C27B7.2 Phospholipid scramblase, Caenorhabditis elegans

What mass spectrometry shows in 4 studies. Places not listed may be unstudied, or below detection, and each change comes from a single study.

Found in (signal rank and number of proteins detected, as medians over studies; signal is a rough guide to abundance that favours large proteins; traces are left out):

• young adult: #1800 of 5400 (1 study)
• whole body: #3000 of 5200 (2 studies, 2500 to 3500)

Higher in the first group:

• whole adult Caenorhabditis elegans worms fed E. coli HT115 | adult day 12 vs adult day 2, both control RNAi | 1.6× (n=5)